CP12-2, Calvin cycle protein CP12-2, chloroplastic in Arabidopsis thaliana

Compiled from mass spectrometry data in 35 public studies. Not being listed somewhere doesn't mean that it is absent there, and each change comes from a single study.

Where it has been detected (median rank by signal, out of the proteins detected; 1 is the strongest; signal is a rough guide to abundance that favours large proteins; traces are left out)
  leaf; rank 390 of 2700 (12 studies, middle half 180 to 830)
  shoot; rank 710 of 3800 (2 studies, 140 to 1300)
  leaf epidermis (Arabidopsis thaliana with Fusarium graminearum); rank 810 of 3600 (1 study)
  leaf epidermis; rank 920 of 3700 (1 study)
  rosette; rank 940 of 3800 (3 studies, 460 to 2700)
  seedling; rank 1100 of 5000 (10 studies, middle half 980 to 1800)
  whole plant; rank 3000 of 4900 (3 studies, 280 to 4800)

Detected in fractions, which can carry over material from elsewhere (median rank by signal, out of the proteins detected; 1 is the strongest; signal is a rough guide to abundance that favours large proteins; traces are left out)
  rosette, apoplast; rank 48 of 820 (1 study)
  leaf, soluble fraction; rank 130 of 2000 (2 studies, 110 to 150)
  leaf, apoplastic fluid; rank 220 of 1300 (1 study)
  leaf, membranes; rank 420 of 2600 (1 study)

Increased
  whole seedlings of Arabidopsis thaliana Col-0 grown 3 days in the dark | 8 h white light vs 0 h (etiolated) | 2.3-fold (n=3)
  whole seedlings of Arabidopsis thaliana Col-0 grown 3 days in the dark | 12 h white light vs 0 h (etiolated) | 3.2-fold (n=3)
  whole seedlings of Arabidopsis thaliana Col-0 grown 3 days in the dark | 24 h white light vs 0 h (etiolated) | 10-fold (n=3)
  whole seedlings of Arabidopsis thaliana Col-0 grown 3 days in the dark | 48 h white light vs 0 h (etiolated) | 14-fold (n=3); this study has 2 more such comparisons

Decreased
  rosette leaves of hydroponically grown Arabidopsis thaliana Col-0 plants | iron deficiency vs control | 3.2-fold (n=4)
  rosette leaves of hydroponically grown Arabidopsis thaliana Col-0 plants | simultaneous copper and iron deficiency vs control | 2.1-fold (n=4)
  leaves of 28-day-old Arabidopsis thaliana plants | pNHP1 line vs wild type | 1.9-fold (n=3)
  leaves of 28-day-old Arabidopsis thaliana plants | pNHP2 line vs wild type | 1.9-fold (n=3)
  apoplastic cell wall-associated proteins extracted with CaCl2 from rosettes of Arabidopsis thaliana accession Col-0 | cold acclimation vs non-acclimated | 2.5-fold (n=4)
  seedlings of Arabidopsis thaliana Col-0 | gun1-101 clpc1 double mutant (20 days) vs wild type (11 days) | 2.2-fold (n=3)
  8-day-old dark-grown seedlings of Arabidopsis thaliana | lon1-1 mutant vs wild type Col-0 | 2-fold (n=3)
  whole Arabidopsis thaliana plants | var1-1 mutant vs wild type, under cold stress at 12 °C | quantified only in WT cold (n=3)
  Arabidopsis thaliana Col-0 plants | nitrogen starvation vs control with nitrogen | 3.7-fold (n=4)
  Arabidopsis thaliana plants | nitrogen starvation vs control with nitrogen, in atg5 knockout | 6.2-fold (n=4)
  Arabidopsis thaliana plants | nitrogen starvation vs control with nitrogen, in atg7 knockout | 7.2-fold (n=4)
  Arabidopsis thaliana plants | nitrogen starvation vs control with nitrogen, in atg8 nine-gene mutant | 6-fold (n=4)